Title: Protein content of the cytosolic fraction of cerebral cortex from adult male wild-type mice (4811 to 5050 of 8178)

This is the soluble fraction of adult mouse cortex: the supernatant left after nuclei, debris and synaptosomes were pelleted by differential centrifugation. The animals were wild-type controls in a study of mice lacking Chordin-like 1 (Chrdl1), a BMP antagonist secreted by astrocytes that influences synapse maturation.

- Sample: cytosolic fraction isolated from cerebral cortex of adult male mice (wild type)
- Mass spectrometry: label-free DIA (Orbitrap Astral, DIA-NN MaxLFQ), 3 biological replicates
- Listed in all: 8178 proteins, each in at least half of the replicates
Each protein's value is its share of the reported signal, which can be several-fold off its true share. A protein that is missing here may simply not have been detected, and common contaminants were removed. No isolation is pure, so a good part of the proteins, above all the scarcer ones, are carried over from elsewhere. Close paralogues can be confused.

4811. Snx18 (Sorting nexin-18); 6.1 ppm
4812. Cdadc1 (Cytidine and dCMP deaminase domain-containing protein 1); 6.1 ppm
4813. Sec24a (Protein transport protein Sec24A); 6.1 ppm
4814. Tdrd7 (Tudor domain-containing protein 7); 6.1 ppm
4815. Sgsm2 (Small G protein signaling modulator 2); 6.1 ppm
4816. Trmt1l (tRNA (guanine(27)-N(2))-dimethyltransferase); 6.1 ppm
4817. Ubp1 (Upstream-binding protein 1); 6.1 ppm
4818. Sypl1 (Synaptophysin-like protein 1); 6.1 ppm
4819. Dzip3 (E3 ubiquitin-protein ligase DZIP3); 6.1 ppm
4820. Gldc (Glycine dehydrogenase (decarboxylating), mitochondrial); 6.1 ppm
4821. Man1b1 (Endoplasmic reticulum mannosyl-oligosaccharide 1,2-alpha-mannosidase); 6.1 ppm
4822. Pgs1 (CDP-diacylglycerol--glycerol-3-phosphate 3-phosphatidyltransferase, mitochondrial); 6.1 ppm
4823. Wdsub1 (WD repeat, SAM and U-box domain-containing protein 1); 6.1 ppm
4824. Arhgef18 (Rho guanine nucleotide exchange factor 18); 6.1 ppm
4825. Nherf2 (Na(+)/H(+) exchange regulatory cofactor NHE-RF2); 6.1 ppm
4826. Ferry3 (FERRY endosomal RAB5 effector complex subunit 3); 6.1 ppm
4827. Tcaf1 (TRPM8 channel-associated factor 1); 6.1 ppm
4828. Dcn (Decorin); 6.1 ppm
4829. Clic6 (Chloride intracellular channel protein 6); 6.1 ppm
4830. Fuca1 (Tissue alpha-L-fucosidase); 6.1 ppm
4831. Zw10 (Centromere/kinetochore protein zw10 homolog); 6.1 ppm
4832. Gid4 (Glucose-induced degradation protein 4 homolog); 6 ppm
4833. Mpdz (Multiple PDZ domain protein); 6 ppm
4834. Dtymk (Thymidylate kinase); 6 ppm
4835. Pde4dip (Myomegalin); 6 ppm
4836. Smarcc2 (SWI/SNF complex subunit SMARCC2); 6 ppm
4837. Manea (Glycoprotein endo-alpha-1,2-mannosidase); 6 ppm
4838. Tsfm (Elongation factor Ts, mitochondrial); 6 ppm
4839. Pin4 (Peptidyl-prolyl cis-trans isomerase NIMA-interacting 4); 6 ppm
4840. Nav3 (Neuron navigator 3); 6 ppm
4841. Arid1a (AT-rich interactive domain-containing protein 1A); 6 ppm
4842. Celf5; 6 ppm
4843. Dtx3 (Probable E3 ubiquitin-protein ligase DTX3); 6 ppm
4844. Timm10 (Mitochondrial import inner membrane translocase subunit Tim10); 6 ppm
4845. Ccser1 (Serine-rich coiled-coil domain-containing protein 1); 6 ppm
4846. Fhod3 (FH1/FH2 domain-containing protein 3); 6 ppm
4847. Necab3 (N-terminal EF-hand calcium-binding protein 3); 6 ppm
4848. Vps37c (Vacuolar protein sorting-associated protein 37C); 6 ppm
4849. Sh3bp1 (SH3 domain-binding protein 1); 6 ppm
4850. Dap3 (Small ribosomal subunit protein mS29); 6 ppm
4851. Lima1 (LIM domain and actin-binding protein 1); 6 ppm
4852. Slc25a20 (Mitochondrial carnitine/acylcarnitine carrier protein); 5.9 ppm
4853. Slitrk1 (SLIT and NTRK-like protein 1); 5.9 ppm
4854. Cr1l (Complement component receptor 1-like protein); 5.9 ppm
4855. Hnrnph3; 5.9 ppm
4856. Tmtc3 (Protein O-mannosyl-transferase TMTC3); 5.9 ppm
4857. Clpx (ATP-dependent clpX-like chaperone, mitochondrial); 5.9 ppm
4858. Glt1d1 (Glycosyltransferase 1 domain-containing protein 1); 5.9 ppm
4859. Ssh2 (Protein phosphatase Slingshot homolog 2); 5.9 ppm
4860. Fnbp1l (Formin-binding protein 1-like); 5.9 ppm
4861. Sec11a (Signal peptidase complex catalytic subunit SEC11A); 5.9 ppm
4862. Atp11b (Phospholipid-transporting ATPase IF); 5.9 ppm
4863. Retreg3 (Reticulophagy regulator 3); 5.9 ppm
4864. Slc39a6 (Zinc transporter ZIP6); 5.9 ppm
4865. Clec2l (C-type lectin domain family 2 member L); 5.9 ppm
4866. Ptgr3 (Prostaglandin reductase-3); 5.9 ppm
4867. Man2a1 (Alpha-mannosidase 2); 5.9 ppm
4868. Sh2d3c (SH2 domain-containing protein 3C); 5.9 ppm
4869. Lamtor2 (Ragulator complex protein LAMTOR2); 5.9 ppm
4870. Plgrkt (Plasminogen receptor (KT)); 5.9 ppm
4871. Nkiras2 (NF-kappa-B inhibitor-interacting Ras-like protein 2); 5.9 ppm
4872. Dusp28 (Dual specificity phosphatase 28); 5.9 ppm
4873. Faim2 (Protein lifeguard 2); 5.9 ppm
4874. Dhx32 (Putative pre-mRNA-splicing factor ATP-dependent RNA helicase DHX32); 5.9 ppm
4875. Klhdc2 (Kelch domain-containing protein 2); 5.8 ppm
4876. Il1rapl1 (Interleukin-1 receptor accessory protein-like 1); 5.8 ppm
4877. Sdf2l1 (Stromal cell-derived factor 2-like protein 1); 5.8 ppm
4878. Ahsa2 (Activator of 90 kDa heat shock protein ATPase homolog 2); 5.8 ppm
4879. Gabra5 (Gamma-aminobutyric acid receptor subunit alpha-5); 5.8 ppm
4880. Trpv2 (Transient receptor potential cation channel subfamily V member 2); 5.8 ppm
4881. Rps6ka4 (Ribosomal protein S6 kinase alpha-4); 5.8 ppm
4882. Pus7 (Pseudouridylate synthase 7 homolog); 5.8 ppm
4883. Pigu (GPI-anchor transamidase component PIGU); 5.8 ppm
4884. Ptpre (Receptor-type tyrosine-protein phosphatase epsilon); 5.8 ppm
4885. Exosc2 (Exosome complex component RRP4); 5.8 ppm
4886. Gemin4; 5.8 ppm
4887. Chn2 (Beta-chimaerin); 5.8 ppm
4888. Thbs4 (Thrombospondin-4); 5.8 ppm
4889. Prkcz (Protein kinase C zeta type); 5.8 ppm
4890. Grik3 (Glutamate receptor ionotropic, kainate 3); 5.8 ppm
4891. Lmcd1 (LIM and cysteine-rich domains protein 1); 5.8 ppm
4892. Polr3h (DNA-directed RNA polymerase III subunit RPC8); 5.8 ppm
4893. Smcr8 (Guanine nucleotide exchange protein SMCR8); 5.8 ppm
4894. Ppp1r16a (Protein phosphatase 1 regulatory subunit 16A); 5.8 ppm
4895. Jakmip3 (Janus kinase and microtubule-interacting protein 3); 5.8 ppm
4896. Flrt2 (Leucine-rich repeat transmembrane protein FLRT2); 5.8 ppm
4897. Rundc3b (RUN domain-containing protein 3B); 5.8 ppm
4898. Tmem223 (Transmembrane protein 223); 5.8 ppm
4899. Cds1 (Phosphatidate cytidylyltransferase 1); 5.8 ppm
4900. Akap13 (A-kinase anchor protein 13); 5.8 ppm
4901. Fer (Tyrosine-protein kinase Fer); 5.8 ppm
4902. Acin1 (Apoptotic chromatin condensation inducer in the nucleus); 5.8 ppm
4903. Sec63 (Translocation protein SEC63 homolog); 5.8 ppm
4904. Olfm2 (Noelin-2); 5.7 ppm
4905. Borcs5 (BLOC-1-related complex subunit 5); 5.7 ppm
4906. Cwf19l1 (CWF19-like protein 1); 5.7 ppm
4907. Tns3 (Tensin-3); 5.7 ppm
4908. Cdc5l (Cell division cycle 5-like protein); 5.7 ppm
4909. Riok3 (Serine/threonine-protein kinase RIO3); 5.7 ppm
4910. Stat6 (Signal transducer and transcription activator 6); 5.7 ppm
4911. Ap1ar; 5.7 ppm
4912. Lmo7; 5.7 ppm
4913. Hist2h2aa1 (Histone H2A type 2-A); 5.7 ppm
4914. Dhcr24 (Delta(24)-sterol reductase); 5.7 ppm
4915. Sez6 (Seizure protein 6); 5.7 ppm
4916. Ttc5 (Tetratricopeptide repeat protein 5); 5.7 ppm
4917. Ssbp1 (Single-stranded DNA-binding protein, mitochondrial); 5.7 ppm
4918. Ankhd1; 5.7 ppm
4919. Sigmar1 (Sigma non-opioid intracellular receptor 1); 5.7 ppm
4920. Ift25 (Intraflagellar transport protein 25 homolog); 5.7 ppm
4921. Mrpl3 (Large ribosomal subunit protein uL3m); 5.7 ppm
4922. Dohh (Deoxyhypusine hydroxylase); 5.7 ppm
4923. Epg5 (Ectopic P granules protein 5 homolog); 5.7 ppm
4924. Ralgps1 (Ras-specific guanine nucleotide-releasing factor RalGPS1); 5.7 ppm
4925. Rsrc2 (Arginine/serine-rich coiled-coil protein 2); 5.7 ppm
4926. Arap1 (Arf-GAP with Rho-GAP domain, ANK repeat and PH domain-containing protein 1); 5.7 ppm
4927. Arhgef25 (Rho guanine nucleotide exchange factor 25); 5.7 ppm
4928. Ppil3 (Peptidyl-prolyl cis-trans isomerase-like 3); 5.7 ppm
4929. Entpd5 (Ectonucleoside triphosphate diphosphohydrolase 5); 5.7 ppm
4930. Dapk1 (Death-associated protein kinase 1); 5.7 ppm
4931. Rmnd1 (Required for meiotic nuclear division protein 1 homolog); 5.7 ppm
4932. Map3k10 (Mitogen-activated protein kinase kinase kinase 10); 5.7 ppm
4933. Tsen34 (tRNA-splicing endonuclease subunit Sen34); 5.7 ppm
4934. Qtrt1 (Queuine tRNA-ribosyltransferase catalytic subunit 1); 5.6 ppm
4935. Gabra4 (Gamma-aminobutyric acid receptor subunit alpha-4); 5.6 ppm
4936. Lrrc14 (Leucine-rich repeat-containing protein 14); 5.6 ppm
4937. Lonrf2; 5.6 ppm
4938. Stmn2 (Stathmin-2); 5.6 ppm
4939. Kctd17; 5.6 ppm
4940. Bysl (Bystin); 5.6 ppm
4941. B4gat1 (Beta-1,4-glucuronyltransferase 1); 5.6 ppm
4942. Fem1aa (Protein fem-1 homolog A-A); 5.6 ppm
4943. Zmat4 (Zinc finger matrin-type protein 4); 5.6 ppm
4944. Coa7 (Cytochrome c oxidase assembly factor 7); 5.6 ppm
4945. Myof (Myoferlin); 5.6 ppm
4946. Kctd10 (BTB/POZ domain-containing adapter for CUL3-mediated RhoA degradation protein 3); 5.6 ppm
4947. Heatr3 (HEAT repeat-containing protein 3); 5.6 ppm
4948. Plekhg5 (Pleckstrin homology domain-containing family G member 5); 5.6 ppm
4949. Cep41 (Centrosomal protein of 41 kDa); 5.6 ppm
4950. Nup50 (Nuclear pore complex protein Nup50); 5.6 ppm
4951. Coq3 (Ubiquinone biosynthesis O-methyltransferase, mitochondrial); 5.6 ppm
4952. Pcdhac2; 5.6 ppm
4953. Mlycd (Malonyl-CoA decarboxylase, mitochondrial); 5.6 ppm
4954. Ccdc90b (Coiled-coil domain-containing protein 90B, mitochondrial); 5.5 ppm
4955. Rhot2 (Mitochondrial Rho GTPase 2); 5.5 ppm
4956. Mmp17 (Matrix metalloproteinase-17); 5.5 ppm
4957. Spcs1 (Signal peptidase complex subunit 1); 5.5 ppm
4958. Wnk3 (Serine/threonine-protein kinase WNK3); 5.5 ppm
4959. Znf672 (Zinc finger protein 672); 5.5 ppm
4960. C1ql3 (Complement C1q-like protein 3); 5.5 ppm
4961. Abhd11 (sn-1-specific diacylglycerol lipase ABHD11); 5.5 ppm
4962. Lrfn4 (Leucine-rich repeat and fibronectin type-III domain-containing protein 4); 5.5 ppm
4963. Ptbp3 (Polypyrimidine tract-binding protein 3); 5.5 ppm
4964. Rab40c (Ras-related protein Rab-40C); 5.5 ppm
4965. Lmf2 (Lipase maturation factor 2); 5.5 ppm
4966. Nat14 (Probable N-acetyltransferase 14); 5.5 ppm
4967. Grik2 (Glutamate receptor ionotropic, kainate 2); 5.5 ppm
4968. Ryr3 (Ryanodine receptor 3); 5.5 ppm
4969. Cpn1 (Carboxypeptidase N catalytic chain); 5.5 ppm
4970. Smg9 (Nonsense-mediated mRNA decay factor SMG9); 5.5 ppm
4971. Arhgap12 (Rho GTPase-activating protein 12); 5.5 ppm
4972. Adgrb2 (Adhesion G protein-coupled receptor B2); 5.5 ppm
4973. Trmt5 (tRNA (guanine(37)-N(1))-methyltransferase); 5.5 ppm
4974. Wsb2 (WD repeat and SOCS box-containing protein 2); 5.5 ppm
4975. Qsox1 (Sulfhydryl oxidase 1); 5.5 ppm
4976. Abcb8 (Mitochondrial potassium channel ATP-binding subunit); 5.5 ppm
4977. Ppig (Peptidyl-prolyl cis-trans isomerase G); 5.5 ppm
4978. Ccdc97 (Coiled-coil domain-containing protein 97); 5.5 ppm
4979. Saraf (Store-operated calcium entry-associated regulatory factor); 5.5 ppm
4980. Gpatch1 (G patch domain-containing protein 1); 5.4 ppm
4981. Polr3b (DNA-directed RNA polymerase III subunit RPC2); 5.4 ppm
4982. 2310061I04Rik; 5.4 ppm
4983. Uck2 (Uridine-cytidine kinase 2); 5.4 ppm
4984. Mindy3 (Ubiquitin carboxyl-terminal hydrolase MINDY-3); 5.4 ppm
4985. Scn3a (Sodium channel protein type 3 subunit alpha); 5.4 ppm
4986. Dcp1a (mRNA-decapping enzyme 1A); 5.4 ppm
4987. Ptpn1 (Tyrosine-protein phosphatase non-receptor type 1); 5.4 ppm
4988. Tubgcp4 (Gamma-tubulin complex component 4); 5.4 ppm
4989. Exosc8 (Exosome complex component RRP43); 5.4 ppm
4990. Exosc10 (Exosome complex component 10); 5.4 ppm
4991. Ptp4a1 (Protein tyrosine phosphatase type IVA 1); 5.4 ppm
4992. Cdkn1b (Cyclin-dependent kinase inhibitor 1B); 5.4 ppm
4993. Msh2 (DNA mismatch repair protein Msh2); 5.4 ppm
4994. Mtus2 (Microtubule-associated tumor suppressor candidate 2 homolog); 5.4 ppm
4995. Urgcp (Up-regulator of cell proliferation); 5.4 ppm
4996. Ntng2 (Netrin-G2); 5.4 ppm
4997. Kcnt1 (Potassium channel subfamily T member 1); 5.4 ppm
4998. Slc20a1 (Sodium-dependent phosphate transporter 1); 5.4 ppm
4999. Pnisr (Arginine/serine-rich protein PNISR); 5.4 ppm
5000. Kbtbd7; 5.4 ppm
5001. Eif2s3y (Eukaryotic translation initiation factor 2 subunit 3, Y-linked); 5.4 ppm
5002. Ndufaf2 (NADH dehydrogenase [ubiquinone] 1 alpha subcomplex assembly factor 2); 5.3 ppm
5003. Ano10 (Anoctamin-10); 5.3 ppm
5004. Ikbkg (NF-kappa-B essential modulator); 5.3 ppm
5005. Wdr17; 5.3 ppm
5006. Kptn (KICSTOR complex protein kaptin); 5.3 ppm
5007. Spats2 (Spermatogenesis-associated serine-rich protein 2); 5.3 ppm
5008. Chmp2b (Charged multivesicular body protein 2b); 5.3 ppm
5009. Ap4s1 (AP-4 complex subunit sigma-1); 5.3 ppm
5010. G6pc3 (Glucose-6-phosphatase 3); 5.3 ppm
5011. Scyl3 (Protein-associating with the carboxyl-terminal domain of ezrin); 5.3 ppm
5012. Rint1 (RAD50-interacting protein 1); 5.3 ppm
5013. Spin1 (Spindlin-1); 5.3 ppm
5014. Cldn10 (Claudin-10); 5.3 ppm
5015. Gorasp1 (Golgi reassembly-stacking protein 1); 5.3 ppm
5016. Igha; 5.3 ppm
5017. Mdga1 (MAM domain-containing glycosylphosphatidylinositol anchor protein 1); 5.3 ppm
5018. Dock1 (Dedicator of cytokinesis protein 1); 5.3 ppm
5019. Ccdc127 (Coiled-coil domain-containing protein 127); 5.3 ppm
5020. Adgrb3 (Adhesion G protein-coupled receptor B3); 5.3 ppm
5021. Fbxo10 (F-box only protein 10); 5.3 ppm
5022. Arap2 (Arf-GAP with Rho-GAP domain, ANK repeat and PH domain-containing protein 2); 5.3 ppm
5023. Dtd2 (D-aminoacyl-tRNA deacylase 2); 5.3 ppm
5024. Adck1 (AarF domain-containing protein kinase 1); 5.3 ppm
5025. Kcnn3 (Small conductance calcium-activated potassium channel protein 3); 5.3 ppm
5026. Commd8 (COMM domain-containing protein 8); 5.3 ppm
5027. Rrm1 (Ribonucleoside-diphosphate reductase large subunit); 5.2 ppm
5028. Adpgk (ADP-dependent glucokinase); 5.2 ppm
5029. Phospho2 (Pyridoxal phosphate phosphatase PHOSPHO2); 5.2 ppm
5030. Arxes1/Arxes2 (Adipocyte-related X-chromosome expressed sequence 1); 5.2 ppm
5031. Pik3ca (Phosphatidylinositol 4,5-bisphosphate 3-kinase catalytic subunit alpha isoform); 5.2 ppm
5032. Hexd (Hexosaminidase D); 5.2 ppm
5033. Ibtk (Inhibitor of Bruton tyrosine kinase); 5.2 ppm
5034. Lztr1 (Leucine-zipper-like transcriptional regulator 1); 5.2 ppm
5035. Srsf11; 5.2 ppm
5036. Lhfpl4 (LHFPL tetraspan subfamily member 4 protein); 5.2 ppm
5037. Mettl13 (eEF1A lysine and N-terminal methyltransferase); 5.2 ppm
5038. Wdtc1 (WD and tetratricopeptide repeats protein 1); 5.2 ppm
5039. Grid1 (Glutamate receptor ionotropic, delta-1); 5.2 ppm
5040. Svip (Small VCP/p97-interacting protein); 5.2 ppm
5041. Fchsd2 (F-BAR and double SH3 domains protein 2); 5.2 ppm
5042. Mcur1 (Mitochondrial calcium uniporter regulator 1); 5.2 ppm
5043. Txlna (Alpha-taxilin); 5.2 ppm
5044. Phkg2 (Phosphorylase b kinase gamma catalytic chain, liver/testis isoform); 5.2 ppm
5045. Stx18 (Syntaxin-18); 5.2 ppm
5046. Tmem240 (Transmembrane protein 240); 5.2 ppm
5047. Plppr3 (Phospholipid phosphatase-related protein type 3); 5.2 ppm
5048. Paf1 (RNA polymerase II-associated factor 1 homolog); 5.2 ppm
5049. Pex7 (Peroxisomal targeting signal 2 receptor); 5.2 ppm
5050. Cdk5r2 (Cyclin-dependent kinase 5 activator 2); 5.2 ppm